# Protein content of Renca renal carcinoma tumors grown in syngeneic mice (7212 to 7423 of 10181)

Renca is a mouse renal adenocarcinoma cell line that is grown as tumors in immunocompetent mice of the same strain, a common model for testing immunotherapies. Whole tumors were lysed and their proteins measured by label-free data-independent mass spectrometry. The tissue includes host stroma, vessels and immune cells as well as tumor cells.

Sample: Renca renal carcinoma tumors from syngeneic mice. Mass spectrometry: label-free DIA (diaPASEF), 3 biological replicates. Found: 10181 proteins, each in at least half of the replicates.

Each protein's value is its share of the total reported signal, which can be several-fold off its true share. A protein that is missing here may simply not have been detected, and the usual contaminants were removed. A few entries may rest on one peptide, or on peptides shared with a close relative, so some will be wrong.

Znf787 (Zinc finger protein 787): 5.1 ppm; Ngrn (Neugrin): 5.1 ppm; Cenpq (Centromere protein Q): 5 ppm; Brwd1 (Bromodomain and WD repeat-containing protein 1): 5 ppm; Topbp1 (DNA topoisomerase 2-binding protein 1): 5 ppm; Ift70b (Intraflagellar transport protein 70B): 5 ppm; Bloc1s6 (Biogenesis of lysosome-related organelles complex 1 subunit 6): 5 ppm; Rreb1 (Ras-responsive element-binding protein 1): 5 ppm; Casd1 (N-acetylneuraminate (7)9-O-acetyltransferase): 5 ppm; Lpin1 (Phosphatidate phosphatase LPIN1): 5 ppm; P01660 (Ig kappa chain V-III region PC 3741/TEPC 111): 5 ppm; Apba3 (Amyloid-beta A4 precursor protein-binding family A member 3): 5 ppm; Ehbp1 (EH domain-binding protein 1): 5 ppm; Ccdc88b (Coiled-coil domain-containing protein 88B): 5 ppm; Rflnb (Refilin-B): 5 ppm; Creb5 (Cyclic AMP-responsive element-binding protein 5): 5 ppm; Pradc1 (Protease-associated domain-containing protein 1): 5 ppm; Blm (RecQ-like DNA helicase BLM): 5 ppm; Dynlt1 (Dynein light chain Tctex-type 1): 5 ppm; Arrdc1 (Arrestin domain-containing protein 1): 5 ppm.
Edem1 (ER degradation-enhancing alpha-mannosidase-like protein 1): 5 ppm; Ccnc (Cyclin-C): 5 ppm; Nanp (N-acylneuraminate-9-phosphatase): 5 ppm; Ikzf1 (DNA-binding protein Ikaros): 5 ppm; Rnaseh1 (Ribonuclease H1): 5 ppm; Usp38 (Ubiquitin carboxyl-terminal hydrolase 38): 5 ppm; Pan3 (PAN2-PAN3 deadenylation complex subunit Pan3): 5 ppm; Pxdc1 (PX domain-containing protein 1): 5 ppm; Xpa (DNA repair protein complementing XP-A cells homolog): 5 ppm; Obsl1 (Obscurin-like protein 1): 5 ppm; Vwf (von Willebrand factor): 5 ppm; Chpf (Chondroitin sulfate synthase 2): 5 ppm; Nav1 (Neuron navigator 1): 5 ppm; Dnlz (DNL-type zinc finger protein): 5 ppm; Klhl11 (Kelch-like protein 11): 5 ppm; Tfeb (Transcription factor EB): 5 ppm; Cwf19l2 (CWF19-like protein 2): 4.9 ppm; Pyhin1 (Pyrin and HIN domain-containing protein 1): 4.9 ppm; Xaf1 (XIAP-associated factor 1): 4.9 ppm; Cyp4f3 (Cytochrome P450 4F3): 4.9 ppm.
Pomp (Proteasome maturation protein): 4.9 ppm; Gorab (RAB6-interacting golgin): 4.9 ppm; Pnpla2 (Patatin-like phospholipase domain-containing protein 2): 4.9 ppm; Islr (Immunoglobulin superfamily containing leucine-rich repeat protein): 4.9 ppm; Ptprm (Receptor-type tyrosine-protein phosphatase mu): 4.9 ppm; Fgfr1 (Fibroblast growth factor receptor 1): 4.9 ppm; Med8 (Mediator of RNA polymerase II transcription subunit 8): 4.9 ppm; Brca1 (Breast cancer type 1 susceptibility protein homolog): 4.9 ppm; Fam168a (Protein FAM168A): 4.9 ppm; Fcgr4 (Low affinity immunoglobulin gamma Fc region receptor III-A): 4.9 ppm; Krit1 (Krev interaction trapped protein 1): 4.9 ppm; Ddhd1 (Phospholipase DDHD1): 4.9 ppm; Cramp1 (Protein cramped-like): 4.9 ppm; Lcat (Phosphatidylcholine-sterol acyltransferase): 4.9 ppm; Tmcc1 (Transmembrane and coiled-coil domains protein 1): 4.9 ppm; Gbp5 (Guanylate-binding protein 5): 4.9 ppm; Rsrc2 (Arginine/serine-rich coiled-coil protein 2): 4.9 ppm; Cfap418 (Cilia- and flagella-associated protein 418): 4.9 ppm; Pbx2 (Pre-B-cell leukemia transcription factor 2): 4.9 ppm; Irak2 (Interleukin-1 receptor-associated kinase-like 2): 4.9 ppm.
Napepld (N-acyl-phosphatidylethanolamine-hydrolyzing phospholipase D): 4.9 ppm; Wdr24 (GATOR2 complex protein WDR24): 4.9 ppm; Slc22a21/Slc22a5 (Solute carrier family 22 member 21): 4.9 ppm, found in 2 of 3; Klhl25 (Kelch-like protein 25): 4.9 ppm; Rnaseh2c (Ribonuclease H2 subunit C): 4.9 ppm; Hydin (Hydrocephalus-inducing protein): 4.9 ppm; Usp53 (Ubiquitin carboxyl-terminal hydrolase 53): 4.9 ppm; Zc3h10 (Zinc finger CCCH domain-containing protein 10): 4.9 ppm; Ift81 (Intraflagellar transport protein 81 homolog): 4.9 ppm; Il36g (Interleukin-36 gamma): 4.9 ppm; Tab2 (TGF-beta-activated kinase 1 and MAP3K7-binding protein 2): 4.9 ppm; Cenph (Centromere protein H): 4.9 ppm; Lmo4 (LIM domain transcription factor LMO4): 4.9 ppm; Ubash3b (Ubiquitin-associated and SH3 domain-containing protein B): 4.9 ppm; Tdp2 (Tyrosyl-DNA phosphodiesterase 2): 4.9 ppm; Pde2a (cGMP-dependent 3',5'-cyclic phosphodiesterase): 4.9 ppm; Gdpd3 (Lysophospholipase D GDPD3): 4.9 ppm; Mapkap1 (Target of rapamycin complex 2 subunit MAPKAP1): 4.9 ppm; Rnf145 (RING finger protein 145): 4.9 ppm; Lrp10 (Low-density lipoprotein receptor-related protein 10): 4.9 ppm.
Rasip1 (Ras-interacting protein 1): 4.9 ppm; Tlcd1 (TLC domain-containing protein 1): 4.9 ppm; Susd2 (Sushi domain-containing protein 2): 4.9 ppm; Ccnd3 (G1/S-specific cyclin-D3): 4.9 ppm; Prkx (cAMP-dependent protein kinase catalytic subunit PRKX): 4.9 ppm; Nr2f6 (Nuclear receptor subfamily 2 group F member 6): 4.8 ppm; Mtf2 (Metal-response element-binding transcription factor 2): 4.8 ppm; Hrh1 (Histamine H1 receptor): 4.8 ppm; Tbc1d20 (TBC1 domain family member 20): 4.8 ppm; Scap (Sterol regulatory element-binding protein cleavage-activating protein): 4.8 ppm; Sh3rf1 (E3 ubiquitin-protein ligase SH3RF1): 4.8 ppm; Slc9a8 (Sodium/hydrogen exchanger 8): 4.8 ppm; Tmtc4 (Protein O-mannosyl-transferase TMTC4): 4.8 ppm; Lrrc15 (Leucine-rich repeat-containing protein 15): 4.8 ppm; Cplane2 (Ciliogenesis and planar polarity effector 2): 4.8 ppm, found in 2 of 3; Nme4 (Nucleoside diphosphate kinase, mitochondrial): 4.8 ppm; Fbp2 (Fructose-1,6-bisphosphatase isozyme 2): 4.8 ppm; Gnat1/Gnat3 (Guanine nucleotide-binding protein G(t) subunit alpha-1): 4.8 ppm; Mob3a (MOB kinase activator 3A): 4.8 ppm; Phf23 (PHD finger protein 23): 4.8 ppm.
Plce1 (1-phosphatidylinositol 4,5-bisphosphate phosphodiesterase epsilon-1): 4.8 ppm; Ptrh1 (Probable peptidyl-tRNA hydrolase): 4.8 ppm; Trappc14 (Trafficking protein particle complex subunit 14): 4.8 ppm; Znf516 (Zinc finger protein 516): 4.8 ppm; Ak6 (Adenylate kinase isoenzyme 6): 4.8 ppm; Nhsl1 (NHS-like protein 1): 4.8 ppm; Rtf2 (Replication termination factor 2): 4.8 ppm; Faap100 (Fanconi anemia core complex-associated protein 100): 4.8 ppm; Vcan (Versican core protein): 4.8 ppm; Fgd6 (FYVE, RhoGEF and PH domain-containing protein 6): 4.8 ppm; Mindy2 (Ubiquitin carboxyl-terminal hydrolase MINDY-2): 4.8 ppm; Phf1 (PHD finger protein 1): 4.8 ppm; Olfml3 (Olfactomedin-like protein 3): 4.8 ppm; Mettl17 (Ribosome assembly protein METTL17, mitochondrial): 4.8 ppm; Ms4a3 (Membrane-spanning 4-domains subfamily A member 3): 4.8 ppm; Cacfd1 (Calcium channel flower homolog): 4.8 ppm, found in 2 of 3; Tex101 (Testis-expressed protein 101): 4.8 ppm, found in 2 of 3; Erf (ETS domain-containing transcription factor ERF): 4.8 ppm; P01819 (Ig heavy chain V region MOPC 141): 4.8 ppm; Ift122 (Intraflagellar transport protein 122 homolog): 4.8 ppm.
Znf740 (Zinc finger protein 740): 4.8 ppm; Cnot4 (CCR4-NOT transcription complex subunit 4): 4.8 ppm; Foxj3 (Forkhead box protein J3): 4.8 ppm; Rnasel (2-5A-dependent ribonuclease): 4.8 ppm; Hif1a (Hypoxia-inducible factor 1-alpha): 4.7 ppm; Trmt10a (tRNA methyltransferase 10 homolog A): 4.7 ppm; Pstpip2 (Proline-serine-threonine phosphatase-interacting protein 2): 4.7 ppm; Ensa (Alpha-endosulfine): 4.7 ppm; Clk1 (Dual specificity protein kinase CLK1): 4.7 ppm; Lpin2 (Phosphatidate phosphatase LPIN2): 4.7 ppm; Fars2 (Phenylalanine--tRNA ligase, mitochondrial): 4.7 ppm; Tmem39b (Transmembrane protein 39B): 4.7 ppm; Rxrb (Retinoic acid receptor RXR-beta): 4.7 ppm; Thrsp (Thyroid hormone-inducible hepatic protein): 4.7 ppm, found in 2 of 3; Dnajc30 (DnaJ homolog subfamily C member 30, mitochondrial): 4.7 ppm; Rad18 (E3 ubiquitin-protein ligase RAD18): 4.7 ppm; Rbks (Ribokinase): 4.7 ppm; Slfn5 (Schlafen family member 5): 4.7 ppm; Usp36 (Ubiquitin carboxyl-terminal hydrolase 36): 4.7 ppm; Slc19a1 (Reduced folate transporter): 4.7 ppm.
Pde4a (3',5'-cyclic-AMP phosphodiesterase 4A): 4.7 ppm; Dis3l (DIS3-like exonuclease 1): 4.7 ppm; Ldb1 (LIM domain-binding protein 1): 4.7 ppm; Pirb (Paired immunoglobulin-like receptor B): 4.7 ppm; Znrf2 (E3 ubiquitin-protein ligase ZNRF2): 4.7 ppm; Mtmr10 (Myotubularin-related protein 10): 4.7 ppm; Trim26 (Tripartite motif-containing protein 26): 4.7 ppm; Usb1 (U6 snRNA phosphodiesterase 1): 4.7 ppm; Ccnb2 (G2/mitotic-specific cyclin-B2): 4.7 ppm; Hoga1 (4-hydroxy-2-oxoglutarate aldolase, mitochondrial): 4.7 ppm; Tmem35b (Transmembrane protein 35B): 4.7 ppm; Rgmb (Repulsive guidance molecule B): 4.7 ppm; Map1a (Microtubule-associated protein 1A): 4.7 ppm; Gpihbp1 (Glycosylphosphatidylinositol-anchored high density lipoprotein-binding protein 1): 4.7 ppm; Mtrr (Methionine synthase reductase): 4.7 ppm; Abca8b (ABC-type organic anion transporter ABCA8B): 4.7 ppm; Smad5 (Mothers against decapentaplegic homolog 5): 4.7 ppm; Cdip1 (Cell death-inducing p53-target protein 1): 4.7 ppm; Mex3d (RNA-binding protein MEX3D): 4.7 ppm; Adamts5 (A disintegrin and metalloproteinase with thrombospondin motifs 5): 4.7 ppm.
Kiaa0513 (Uncharacterized protein KIAA0513): 4.7 ppm; Afg2b (ATPase family gene 2 protein homolog B): 4.7 ppm; Ap3m2 (AP-3 complex subunit mu-2): 4.7 ppm; Hirip3 (HIRA-interacting protein 3): 4.6 ppm; Borcs7 (BLOC-1-related complex subunit 7): 4.6 ppm; Dop1a (Protein DOP1A): 4.6 ppm; Tm7sf3 (Transmembrane 7 superfamily member 3): 4.6 ppm; Qser1 (Glutamine and serine-rich protein 1): 4.6 ppm; Dcbld2 (Discoidin, CUB and LCCL domain-containing protein 2): 4.6 ppm; Ggta1 (N-acetyllactosaminide alpha-1,3-galactosyltransferase): 4.6 ppm; Klhl42 (Kelch-like protein 42): 4.6 ppm; Polr3b (DNA-directed RNA polymerase III subunit RPC2): 4.6 ppm; Pot1 (Protection of telomeres protein 1): 4.6 ppm; Enpp1 (Ectonucleotide pyrophosphatase/phosphodiesterase family member 1): 4.6 ppm; Fam110a (Protein FAM110A): 4.6 ppm; Nudt17 (m7GpppN-mRNA hydrolase NUDT17): 4.6 ppm; Mdm2 (E3 ubiquitin-protein ligase Mdm2): 4.6 ppm, found in 2 of 3; Mtmr11 (Myotubularin-related protein 11): 4.6 ppm; Lrrc26 (Leucine-rich repeat-containing protein 26): 4.6 ppm; Cep43 (Centrosomal protein 43): 4.6 ppm.
Gabpb1 (GA-binding protein subunit beta-1): 4.6 ppm; Cd37 (Leukocyte antigen CD37): 4.6 ppm; Gng7 (Guanine nucleotide-binding protein G(I)/G(S)/G(O) subunit gamma-7): 4.6 ppm; Mad2l2 (Mitotic spindle assembly checkpoint protein MAD2B): 4.6 ppm; Osbp2 (Oxysterol-binding protein 2): 4.6 ppm; G6pc3 (Glucose-6-phosphatase 3): 4.6 ppm; Igsf1 (Immunoglobulin superfamily member 1): 4.6 ppm; D8Ertd738e (Leydig cell tumor 10 kDa protein homolog): 4.6 ppm; Mrs2 (Magnesium transporter MRS2 homolog, mitochondrial): 4.6 ppm; Synj2 (Synaptojanin-2): 4.6 ppm; Plod2 (Procollagen-lysine,2-oxoglutarate 5-dioxygenase 2): 4.6 ppm; Sh2b1 (SH2B adapter protein 1): 4.6 ppm; St7 (Suppressor of tumorigenicity 7 protein): 4.6 ppm; Banp (Protein BANP): 4.6 ppm; Cdc42ep4 (Cdc42 effector protein 4): 4.6 ppm; Tysnd1 (Peroxisomal leader peptide-processing protease): 4.6 ppm; Med6 (Mediator of RNA polymerase II transcription subunit 6): 4.6 ppm; Dnmbp (Dynamin-binding protein): 4.6 ppm; Ncoa6 (Nuclear receptor coactivator 6): 4.6 ppm; Klhl20 (Kelch-like protein 20): 4.6 ppm.
Tmem102 (Transmembrane protein 102): 4.6 ppm; Bmpr2 (Bone morphogenetic protein receptor type-2): 4.6 ppm; S100g (Protein S100-G): 4.6 ppm; Avil (Advillin): 4.6 ppm; Dhdds (Dehydrodolichyl diphosphate synthase complex subunit Dhdds): 4.6 ppm; Pgam2 (Phosphoglycerate mutase 2): 4.6 ppm; Tcaf1 (TRPM8 channel-associated factor 1): 4.6 ppm, found in 2 of 3; Rtp4 (Receptor-transporting protein 4): 4.5 ppm; Unc5b (Netrin receptor UNC5B): 4.5 ppm; Ssh1 (Protein phosphatase Slingshot homolog 1): 4.5 ppm; Q3TEI4 (Uncharacterized protein C15orf39 homolog): 4.5 ppm; Fabp9 (Fatty acid-binding protein 9): 4.5 ppm, found in 2 of 3.